# SHTN1 Shootin-1, Bos taurus

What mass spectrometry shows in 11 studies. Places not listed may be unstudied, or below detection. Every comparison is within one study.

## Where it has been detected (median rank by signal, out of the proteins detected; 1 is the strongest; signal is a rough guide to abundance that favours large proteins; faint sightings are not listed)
- arcuate nucleus  no. 680 of 4300 (1 study)
- MDBK cells  no. 900 of 3100 (1 study)
- MDBK cells (Bos taurus with Caprine alphaherpesvirus 1)  no. 960 of 3100 (1 study)
- oocytes  no. 510 of 840 (1 study)
- submandibular gland  no. 1400 of 3100 (1 study)
- endometrial epithelial cells  no. 1000 of 1700 (1 study)
- kidney  no. 2000 of 5200 (1 study)
- granulosa cells  no. 1800 of 4100 (1 study)
- anterior pituitary  no. 1900 of 3800 (1 study)
- testis  no. 2200 of 4400 (1 study)
- myoblasts  no. 3200 of 4800 (1 study)

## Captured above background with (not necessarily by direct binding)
- immunoprecipitates from bovine testis; anti-alpha4s pull-down vs OX8 control antibody pull-down: 5.4× (n=4)